Title: Mus musculus Mrpl28 (Large ribosomal subunit protein bL28m)

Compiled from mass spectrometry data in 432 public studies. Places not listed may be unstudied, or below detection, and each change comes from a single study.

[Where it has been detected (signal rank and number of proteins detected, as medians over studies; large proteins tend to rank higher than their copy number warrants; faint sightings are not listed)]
- Th17 cells: no. 1000 of 6000 (1 study)
- kidney tubules: no. 1100 of 6100 (2 studies)
- hepatoma cells: no. 1300 of 8600 (1 study)
- intestinal epithelial cells: no. 1400 of 7300 (1 study)
- right ventricle: no. 1200 of 4900 (3 studies, 730 to 1200)
- heart left ventricle: no. 1200 of 4600 (4 studies, 700 to 1300)
- intestinal crypts: no. 1100 of 4100 (1 study)
- left ventricle: no. 1200 of 4900 (4 studies, 790 to 1800)
- hematopoietic progenitor cells: no. 1400 of 6600 (1 study)
- mini-oocytes: no. 1400 of 6000 (1 study)
- brown adipose tissue: no. 1200 of 4500 (10 studies, middle half 1100 to 1600)
- left atrium: no. 1400 of 5300 (2 studies, 1200 to 1500)
- right atrium: no. 1400 of 5500 (2 studies, 1100 to 1700)
- E0771 cells: no. 1600 of 6000 (1 study)
- fetal liver HSPCs: no. 1300 of 3800 (1 study)
- J774A.1 cells: no. 1600 of 5900 (1 study)
- cardiomyocytes: no. 900 of 1800 (3 studies, 380 to 1500)
- spermatogonia: no. 1800 of 7300 (1 study)
- neuroblastoma tumor: no. 1900 of 8200 (2 studies, 1800 to 2100)
- adipose tissue: no. 1700 of 6500 (1 study)
- skeletal muscle fibers: no. 930 of 1800 (1 study)
- pancreatic cancer cells: no. 1900 of 7100 (1 study)
- spinal cord stem cell cultures: no. 1600 of 4900 (1 study)
- quadriceps muscle: no. 1500 of 4200 (2 studies, 170 to 2900)
- BV-2 cells: no. 1800 of 6200 (3 studies, 1600 to 1800)
- heart: no. 1500 of 4000 (26 studies, middle half 1200 to 1800)
- heart infarct border zone: no. 1300 of 2900 (1 study)
- RAW264.7 cells: no. 1700 of 5300 (3 studies, 770 to 3100)
- primary neurons: no. 2300 of 9200 (1 study)
- small cell lung cancer cells: no. 1800 of 5700 (1 study)
- jejunum: no. 2200 of 7600 (2 studies, 1500 to 2800)
- spermatocytes: no. 2100 of 7000 (1 study)
- C2C12 myotubes: no. 1600 of 3800 (3 studies, 1400 to 1600)
- cancer-associated fibroblasts: no. 1900 of 5500 (1 study)
- kidney medullary cells: no. 1700 of 4200 (1 study)
- LM3 cells: no. 2000 of 5800 (1 study)
- Neuro-2a cells: no. 2200 of 6900 (3 studies, 1200 to 2300)
- intestinal organoids: no. 1900 of 5300 (2 studies, 1800 to 2000)
- Purkinje cells: no. 1300 of 2600 (1 study)
- colon absorptive progenitor cells: no. 1100 of 1600 (1 study)
- activated CD4+ T cells: no. 1800 of 4600 (2 studies, 1700 to 1900)
- large intestine: no. 2300 of 7300 (1 study)
- colon crypt stem cells: no. 1100 of 1600 (1 study)
- primary myoblasts: no. 1900 of 5000 (2 studies, 1900 to 2000)
- bone marrow inflammatory monocytes: no. 2200 of 6700 (1 study)
- neural stem cells: no. 2200 of 6500 (2 studies, 2000 to 2400)
- CD8+ T cells: no. 2300 of 6800 (12 studies, middle half 2000 to 3400)
- immortalized bone marrow-derived macrophages: no. 1800 of 4400 (5 studies, 1500 to 2700)
- soleus muscle: no. 1900 of 4800 (5 studies, 1700 to 2500)
- round spermatids: no. 2400 of 7000 (1 study)
- hippocampal neurons: no. 2500 of 7300 (2 studies, 2000 to 3000)
- diaphragm: no. 2300 of 6100 (1 study)
- small intestine: no. 2200 of 6000 (2 studies, 1400 to 3100)
- C2C12 cells: no. 2300 of 6100 (2 studies, 1800 to 2700)
- colon: no. 2600 of 7500 (5 studies, 2200 to 4200)
- embryonic cerebral cortex: no. 2300 of 6200 (2 studies, 1900 to 2800)
- IMG microglial cells: no. 2700 of 7700 (2 studies, 2300 to 3000)
- mIMCD-3 cells: no. 2200 of 5100 (2 studies, 1500 to 2800)
- cultured hippocampal neurons: no. 2000 of 4400 (1 study)
- muscle stem cells: no. 2300 of 5900 (2 studies, 2300 to 2400)
- Pfa1 embryonic fibroblasts: no. 1600 of 2800 (1 study)
- hepatocytes: no. 2200 of 4900 (4 studies, 1200 to 4000)
- Hepa 1-6 cells: no. 2400 of 6100 (2 studies, 1400 to 3500)
- cortical cultures: no. 2000 of 4200 (1 study)
- colon epithelium (Mus musculus with Citrobacter rodentium): no. 2500 of 6300 (1 study)
- kidney: no. 2300 of 5500 (20 studies, middle half 1800 to 2800)
- Y1 cells: no. 1800 of 3400 (1 study)
- cortical cultures (Mus musculus with Human alphaherpesvirus 1): no. 2000 of 4100 (1 study)
- primary hepatocytes: no. 2200 of 4900 (2 studies, 2000 to 2400)
- glomerulus: no. 2500 of 6200 (4 studies, 1800 to 3100)
- BMA3.1A7 cells: no. 2400 of 5500 (1 study)
- anterior presomitic mesoderm: no. 2700 of 7500 (1 study)
- AML12 cells: no. 2400 of 5800 (2 studies)
- embryo head: no. 2800 of 7400 (1 study)
- forepaw: no. 1900 of 3500 (1 study)
- Hoxb8 progenitor cells: no. 2300 of 4800 (1 study)
- somites: no. 2800 of 7500 (1 study)
- thymus: no. 2900 of 7800 (3 studies, 2400 to 3600)
- dorsal root ganglion: no. 2900 of 7900 (3 studies, 2800 to 5100)
- muscle-tendon junction: no. 1900 of 3400 (1 study)
- blastocyst: no. 2400 of 5200 (2 studies, 1800 to 3000)
- skeletal muscle: no. 2000 of 3800 (9 studies, middle half 1700 to 2400)
- lung fibroblasts: no. 2800 of 7100 (1 study)
- splenic red pulp macrophages: no. 2700 of 6400 (1 study)
- brainstem: no. 1900 of 3300 (1 study)
- small intestine epithelium: no. 2200 of 4200 (2 studies, 1900 to 2500)
- posterior presomitic mesoderm: no. 2900 of 7400 (1 study)
- immortalized macrophages: no. 2000 of 3400 (2 studies, 1200 to 2800)
- spinal cord neural stem cells: no. 2500 of 5400 (1 study)
- liver: no. 2500 of 5400 (56 studies, middle half 1900 to 2700)
- Th2 cells: no. 2900 of 7100 (1 study)
- embryonic fibroblasts: no. 2800 of 6400 (15 studies, middle half 2200 to 3300)
- spinal cord macrophages: no. 3200 of 8400 (1 study)
- lung adenocarcinoma cells: no. 2600 of 5500 (1 study)
- thoracic aorta: no. 3200 of 7900 (1 study)
- pancreatic epithelial cells: no. 2600 of 5400 (1 study)
- stomach: no. 3100 of 7700 (3 studies, 2600 to 3400)
- MEF cells: no. 2600 of 5100 (1 study)
- head: no. 2800 of 5800 (1 study)
- CD4+ T cells: no. 3000 of 6600 (6 studies, 1800 to 4000)
- bone marrow-derived macrophages: no. 2900 of 6200 (7 studies, 1800 to 4000)
- tenocytes: no. 2900 of 6200 (1 study)
- retinal progenitor cells: no. 2500 of 4700 (1 study)
- cardiac outflow tract: no. 2900 of 6200 (1 study)
- cecum: no. 2400 of 4200 (1 study)
- back skin: no. 2200 of 3600 (1 study)
- tibialis anterior muscle: no. 2000 of 3000 (1 study)
- gonadal adipose tissue: no. 3000 of 6400 (1 study)
- fibroblasts: no. 3000 of 6400 (2 studies, 2400 to 3600)
- intestine: no. 3300 of 7800 (2 studies, 3000 to 3700)
- GT1-7 cells: no. 2300 of 3700 (1 study)
- cortical neurons: no. 2800 of 5500 (5 studies, 1800 to 4200)
- T cells: no. 3200 of 6800 (2 studies, 2800 to 3500)
- NSC-34 cells: no. 3000 of 6300 (1 study)
- osteoclasts: no. 2300 of 3400 (1 study)
- mixed forebrain culture: no. 2200 of 3300 (1 study)
- peritoneal macrophages: no. 3200 of 6800 (1 study)
- ovary: no. 3400 of 7900 (1 study)
- muscle: no. 2300 of 3500 (1 study)
- liver-recruited macrophages: no. 2700 of 4600 (1 study)
- gastruloids: no. 2800 of 5000 (1 study)
- NIH-3T3 cells: no. 3000 of 5700 (5 studies, 1900 to 4200)
- MIN6 cells: no. 3600 of 8300 (1 study)
- lung tumor: no. 2800 of 5000 (2 studies, 2600 to 3000)
- embryonic stem cells: no. 2800 of 5000 (23 studies, middle half 2100 to 3100)
- full-grown oocytes: no. 2600 of 4200 (1 study)
- preosteoclasts: no. 3000 of 5600 (1 study)
- blood progenitor cells: no. 3700 of 8300 (1 study)
- hippocampus: no. 3100 of 6000 (13 studies, middle half 2800 to 3400)
- paw skin: no. 3400 of 6900 (2 studies, 3200 to 3500)
- spinal cord: no. 3000 of 5300 (2 studies, 2000 to 3900)
- pancreas: no. 3600 of 7900 (1 study)
- bEnd.3 cells: no. 3000 of 5300 (2 studies, 3000 to 3100)
- pluripotent stem cells: no. 3500 of 7000 (1 study)
- LLC cells: no. 3100 of 5500 (1 study)
- spleen: no. 3800 of 8100 (7 studies, 2100 to 4900)
- colon (Mus musculus with Citrobacter rodentium): no. 2900 of 4700 (1 study)
- cortical neurons (Mus musculus with West Nile virus): no. 2900 of 4800 (1 study)
- gastric epithelial cells: no. 2800 of 4400 (1 study)
- astrocytes: no. 3500 of 6800 (2 studies, 2300 to 4600)
- gonadal white adipocytes: no. 3700 of 7600 (1 study)
- cytotoxic T cells: no. 3400 of 6700 (4 studies, 2900 to 3700)
- femur: no. 3300 of 6200 (1 study)
- subcutaneous adipose tissue: no. 4000 of 8700 (1 study)
- N9 microglia: no. 3400 of 6300 (1 study)
- γδT17 cells: no. 3300 of 6100 (1 study)
- embryo: no. 3200 of 5400 (2 studies, 2800 to 3500)
- Ba/F3 cells: no. 3100 of 5300 (2 studies, 2800 to 3500)
- activated B cells: no. 3800 of 7800 (2 studies, 3200 to 4400)
- visceral adipose tissue: no. 4000 of 8700 (1 study)
- preCFU-E bone marrow progenitors: no. 2900 of 4400 (1 study)
- colon epithelial cells: no. 3000 of 4700 (5 studies, 1400 to 3600)
- bone marrow: no. 3800 of 7600 (2 studies, 2900 to 4700)
- forebrain excitatory neurons: no. 3000 of 4700 (1 study)
- iKras PDAC cells: no. 3100 of 5100 (1 study)
- oocytes: no. 3000 of 4800 (2 studies, 2500 to 3500)
- hypothalamus: no. 3600 of 6700 (4 studies, 2600 to 3800)
- cerebral cortex: no. 3600 of 6800 (7 studies, 1700 to 4900)
- brain: no. 3600 of 6600 (19 studies, middle half 3100 to 4000)
- cerebellum: no. 3600 of 6500 (4 studies, 2600 to 4200)
- CLU177 cells: no. 2900 of 4100 (1 study)
- striatum: no. 3700 of 6700 (4 studies, 2900 to 5000)
- cultured microglia: no. 3800 of 7000 (1 study)
- testis: no. 4200 of 8400 (3 studies, 4200 to 6700)
- thalamus: no. 4300 of 8800 (1 study)
- lymph node T cells: no. 3800 of 7000 (1 study)
- B16 cells: no. 3400 of 5600 (1 study)
- lung: no. 3700 of 6600 (3 studies, 3700 to 4100)
- proximal colon: no. 3600 of 5900 (1 study)
- pelvis: no. 3600 of 6100 (1 study)
- B cells: no. 3900 of 7000 (2 studies, 3600 to 4200)
- microglia: no. 3700 of 6100 (6 studies, 1600 to 4400)
- marginal zone B cells: no. 3300 of 4900 (1 study)
- splenic marginal zone B cells: no. 3300 of 4900 (1 study)
- subcutaneous white adipose tissue: no. 4000 of 7100 (2 studies, 3200 to 4700)
- retina: no. 3700 of 6100 (3 studies, 3700 to 5000)
- mast cells: no. 3900 of 6600 (1 study)
- forebrain: no. 4200 of 7600 (1 study)
- pancreatic islets: no. 4400 of 8500 (2 studies, 3100 to 5700)
- forearm bone: no. 3900 of 6400 (1 study)
- distal colon: no. 3800 of 6000 (1 study)
- ML-1 cells: no. 4100 of 7000 (1 study)
- ileum: no. 3900 of 6100 (1 study)
- MH22a cells: no. 4000 of 6300 (1 study)
- B16-F10 cells: no. 4300 of 7400 (1 study)
- AML cells: no. 3800 of 5600 (1 study)
- kidney glomerulus: no. 4800 of 8800 (1 study)
- CGR8 cells: no. 4000 of 6000 (1 study)
- sciatic nerve: no. 4400 of 7000 (3 studies, 4100 to 4500)
- cortex: no. 4400 of 6700 (1 study)
- MutuDC cells: no. 4400 of 6400 (1 study)
- cortical astrocytes: no. 4600 of 6500 (1 study)
- brain endothelial cells: no. 4800 of 7200 (1 study)
- glomeruli: no. 6000 of 9700 (1 study)

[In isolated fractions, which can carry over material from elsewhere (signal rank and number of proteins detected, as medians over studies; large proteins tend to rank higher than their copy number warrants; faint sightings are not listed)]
- neocortex, 80S ribosomes: no. 320 of 2200 (1 study)
- macrophages, ribosomes: no. 250 of 1400 (1 study)
- heart, mitochondria: no. 280 of 1300 (3 studies, 150 to 430)
- mesothelial cells, membranes: no. 830 of 6000 (1 study)
- neocortex, polysomes: no. 480 of 2000 (1 study)
- liver, mitochondria: no. 530 of 2000 (1 study)
- iKras PDAC cells, RNA-bound proteins (OOPS interface): no. 620 of 2600 (1 study)
- small intestinal epithelial cells, membranes: no. 1000 of 6400 (1 study)
- heart left ventricle, soluble fraction: no. 970 of 5500 (1 study)
- heart, decellularized extracellular matrix: no. 680 of 2600 (1 study)
- brown adipose tissue, mitochondria: no. 880 of 4300 (1 study)
- GT1-7 cells, mitochondria: no. 880 of 3400 (1 study)
- brown adipocytes, mitochondria: no. 860 of 3200 (1 study)
- hepatic stellate cells, membranes: no. 950 of 3900 (1 study)
- embryonic stem cells, nucleus: no. 1300 of 6700 (1 study)
- C2C12 cells, cytoplasm: no. 1900 of 6900 (1 study)
- bone marrow, membranes: no. 2200 of 8500 (1 study)

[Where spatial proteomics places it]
- mitochondrion: cortical neurons, primary neurons, liver, E14TG2a cells

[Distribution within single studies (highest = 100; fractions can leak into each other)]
- heart mitochondria 100, brown adipose tissue mitochondria 53, kidney mitochondria 31, liver mitochondria 20
- kidney 100, thymus 32, lung 28, spleen 25
- blastocyst 100, morula 32, 8-cell embryo 29, late 1-cell embryo 21, down to 4-cell embryo 15
- BV-2 cells 100, cultured microglia 22, microglia 10
- kidney 100, liver 94, brain 50
- heart 100, small intestine 82, liver 54, large intestine 46, down to lung 13
- dorsal spinal cord 100, dorsal root ganglion 88, paw skin 70, sciatic nerve 41

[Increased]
- 8-cell embryo vs 4-cell embryo [mouse oocytes and preimplantation embryos]: 1.7× (n=3)
- LPS + IL-4 stimulation vs naive [primary B cells from mouse lymph nodes, activated in culture]: 3× (n=3)
- activated vs naive [primary B cells from mouse lymph nodes]: 2.1× (n=3)
- anti-CD40 + IL-4 (40 h) vs naive [B cells purified from lymph nodes of adult C57BL/6 mice]: 2.2× (n=3)
- anti-IgM (40 h) vs naive [B cells purified from lymph nodes of adult C57BL/6 mice]: 1.9× (n=3)
- anti-IgM + anti-CD40 (40 h) vs naive [B cells purified from lymph nodes of adult C57BL/6 mice]: 2.2× (n=3)
- anti-IgM + anti-CD40 + IL-4 (40 h) vs naive [B cells purified from lymph nodes of adult C57BL/6 mice]: 2.2× (n=3)
- anti-IgM + IL-4 (40 h) vs naive [B cells purified from lymph nodes of adult C57BL/6 mice]: 2.2× (n=3)
- voluntary wheel running vs sedentary, female mice at ZT4 [biceps femoris muscle of young mice]: 1.5× (n=3)
- CD3/CD28 stimulation for 48 h vs not stimulated, Foxk1 knockout [CD8+ T cells from wild-type mice]: 1.8× (n=4)
- CYLD-deficient vs wild-type, day 4 of reprogramming [mouse embryonic fibroblasts and early iPSC colonies during reprogramming with Yamanaka factors]: 1.7× (n=3)
- day 3 vs day 0 of reprogramming, CYLD-deficient [mouse embryonic fibroblasts and early iPSC colonies during reprogramming with Yamanaka factors]: 1.5× (n=3)
- Lonp1 siRNA knockdown (48 h) vs non-targeting siRNA [immortalized mouse embryonic fibroblasts]: 5.8× (n=3)
- Clpp knockout plus Lonp1 knockdown vs control [immortalized mouse embryonic fibroblasts]: 5.9× (n=3)
- Lonp1 siRNA knockdown vs non-targeting siRNA, both in Clpp knockout cells [immortalized mouse embryonic fibroblasts]: 3.1× (n=3)
- 96 h vs 0 h [mouse embryonic stem cell-derived gastruloids]: 1.8× (n=3)
- cardiac-specific Cox10 knockout vs wild type [heart of young mice]: 1.5× (n=5)
- Lrpprc knockout vs control [Percoll-purified mitochondria from hearts of mice]: 2.2× (n=3)
- Lrpprc knockout vs control at 7 weeks of age [Percoll-purified mitochondria from hearts of mice]: 1.5× (n=4)
- 4 weeks vs 1 week of age [kidney of C57BL/6J mice]: 1.5× (n=10)
- lanifibranor (30 mg/kg, 21 days) vs vehicle [liver of female Lal-/- (lysosomal acid lipase-deficient) mice]: 1.7× (n=4)
- liver-specific Lonp1 knockout vs wild type [liver of mice]: 3.5× (n=3)
- 4F mini-oocytes (day 21) vs in vivo fully grown oocytes [oocyte-like cells (mini-oocytes) induced in culture from mouse embryonic stem cells vs fully grown oocytes collected from ovaries of mice]: 4.8× (n=3)
- 8F mini-oocytes (day 21) vs in vivo fully grown oocytes [oocyte-like cells (mini-oocytes) induced in culture from mouse embryonic stem cells vs fully grown oocytes collected from ovaries of mice]: 3.9× (n=3)
- 24 h 2D culture of primary hepatocytes vs whole liver [primary hepatocytes isolated from liver of adult male C57BL/6NTac mice and 2D-cultured vs liver of adult male C57BL/6NTac mice]: 3.1× (n=8)
- cold (5 °C) vs thermoneutral (30 °C), 3 weeks [subcutaneous white adipose tissue of male C57BL/6J mice]: 3× (n=5)

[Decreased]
- Myc knockout vs control [splenic follicular B cells from mice, sorted and activated in culture with anti-IgM and IL-4 for 24 h]: 1.8× (n=3)
- MYCi361 vs untreated, both activated [primary B cells from mouse lymph nodes]: 1.8× (n=3)
- high-fat diet vs normal chow diet [interscapular brown adipose tissue of mice]: 1.5× (n=4)
- Usp30 knockout vs wild type, IL-2 maintained [in vitro activated cytotoxic T lymphocytes from mouse, maintained in IL-2]: 10× (n=4)
- Usp30 knockout vs wild type, both restimulated with anti-CD3 for 4.5 h [in vitro activated cytotoxic T lymphocytes from mouse, maintained in IL-2]: 5.8× (n=4)
- Usp30 knockout vs wild type, both restimulated with anti-CD3 for 4.5 h plus cycloheximide [in vitro activated cytotoxic T lymphocytes from mouse, maintained in IL-2]: 5.8× (n=4)
- 1.5 mM IMT (48 h) vs untreated control [mouse embryonic fibroblasts]: 3.5× (n=4)
- dTAG-V1 (24 h) vs DMSO [ZFP143-FKBP knock-in E14 mouse embryonic stem cells]: 1.7× (n=4)
- Ssbp1 knockout vs control [ultrapure mitochondria isolated from hearts of 17-week-old mice]: 1.6× (n=5)
- heterozygous Chchd10 mutant knock-in vs wild type [heart tissue of mice]: 1.4× (n=4)
- Polrmt knockout vs control [Percoll-purified mitochondria from hearts of mice]: 8.1× (n=9)
- Twnk knockout vs control [Percoll-purified mitochondria from hearts of mice]: 5.3× (n=3)
- Rbm20 R636Q knock-in vs wild type [NP-40 soluble fraction of left ventricles of 14-17 week old mice]: 1.4× (n=6)
- cardiomyocyte Rhot1/2 knockout vs control, at 4 weeks of age [left ventricular heart tissue of mice with cardiomyocyte-selective Rhot1/2 deletion or controls]: 1.3× (n=6)
- day 4 neutrophils vs day 0 progenitors, control cells [neutrophils differentiated from mouse Hoxb8 cells for 4 days vs mouse Hoxb8 cell-derived progenitors, before differentiation]: 2.4× (n=3)
- Pam3CSK4 (100 ng/mL, 6 h) vs untreated [immortalized bone-marrow-derived macrophages from mice]: 2.8× (n=3)
- extracellular Kdo2-lipid A (1 ng/mL, 24 h) vs untreated [immortalized bone-marrow-derived macrophages from mice]: 1.7× (n=3)
- Pam3CSK4 priming then transfected Kdo2-lipid A vs untreated [immortalized bone-marrow-derived macrophages from mice]: 4× (n=3)
- Pam3CSK4 priming then transfected lipid IVa vs untreated [immortalized bone-marrow-derived macrophages from mice]: 3.8× (n=3)
- IMT vs vehicle, both on a chow diet [liver tissue of adult male C57BL/6N mice on a chow diet]: 1.8× (n=3)
- IMT vs vehicle, both on a high-fat diet [liver tissue of adult male C57BL/6N mice on a high-fat diet]: 3× (n=3)
- IMT vs vehicle, both on a chow diet [ultrapure mitochondria isolated from liver of adult male C57BL/6N mice on a chow diet]: 5.7× (n=3)
- IMT vs vehicle, both on a high-fat diet [ultrapure mitochondria isolated from liver of adult male C57BL/6N mice on a high-fat diet]: 5.6× (n=3)
- old (24 months) vs young (3 months) [whole lung of C57BL/6 mice]: quantified only in young (n=4)
- day 21 vs day 7 of osteogenic differentiation [matrix vesicles isolated from extracellular matrix of MC3T3-E1 mouse osteoblast cultures]: 3.2× (n=3)
- postnatal day 15 vs day 10 [oocytes isolated from mouse ovaries]: 2× (n=6)
- Pkp2 conditional knockout vs control [right ventricle of mice]: 1.5× (n=5)
- CAG-TFAM overexpression vs control [skeletal muscle of C57BL/6N mice]: 4.8× (n=4)

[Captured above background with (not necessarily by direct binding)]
- HA ribosome pull-down vs control without HA, sham surgery [TRAP eluates from hearts of RiboTag mice]: 2.1× (n=4)
- HA ribosome pull-down vs control without HA, after transverse aortic constriction [TRAP eluates from hearts of RiboTag mice]: 5.3× (n=4)
- photocatalyst CAT-S labeling vs no-catalyst control [streptavidin pull-downs of mitochondrial proximity-labeled proteins from dissociated kidney cells of healthy C57BL/6 mice]: 4.5× (n=3)
- SSBP1 antibody vs PABPC1 antibody [antibody-guided proximity-labeling pull-downs from mouse RAW264.7 macrophage cells]: 3× (n=3)

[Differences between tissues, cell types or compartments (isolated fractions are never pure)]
- MoVes vs small EVs [extracellular vesicles from mouse 4T1 breast cancer cells]: 110× higher (n=3)
- MoVes vs large EVs [extracellular vesicles from mouse 4T1 breast cancer cells]: 19× higher (n=3)
- heart vs brown adipose tissue [Mus musculus mitochondria]: 2× higher (n=5)
- kidney vs brain [Mus musculus]: 2× higher (n=2)
- left atrium vs left ventricle [heart tissue of mice]: 1.5× lower (n=3)
- liver vs heart [Mus musculus mitochondria]: 5.2× lower (n=5)
- liver vs brain [Mus musculus]: 1.9× higher (n=2)
- lung vs kidney [Mus musculus]: 4.1× lower (n=3)
- lung vs liver, ZT10 [Mus musculus nuclear extract]: 3× lower (n=3)
- right atrium vs right ventricle [heart tissue of mice]: 1.9× lower (n=3)